## GOLGi associated coiled-coil protein homolog (golg-2), Caenorhabditis elegans

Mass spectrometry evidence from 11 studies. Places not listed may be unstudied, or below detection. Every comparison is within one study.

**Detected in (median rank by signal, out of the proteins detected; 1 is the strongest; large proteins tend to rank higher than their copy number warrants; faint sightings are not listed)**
* young adult; #1600 of 5200 (2 studies, 1500 to 1600)
* whole animal; #2400 of 5200 (2 studies, 2400 to 2500)
* whole organism; #2600 of 5100 (3 studies, 1400 to 3300)
* whole body; #2700 of 4900 (2 studies, 2600 to 2800)

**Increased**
* 200 µg/mL silica nanoparticles vs water mock control, in whole 4-day-old adult Caenorhabditis elegans EG1285 unc-47p::GFP GABAergic reporter worms: 1.7x (n=6)

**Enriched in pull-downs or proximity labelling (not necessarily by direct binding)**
* Sip1 pull-down vs pre-immune serum control, at 20 °C, in antiserum co-immunoprecipitations from lysate of mixed-stage Caenorhabditis elegans worms: 4.1x (n=3)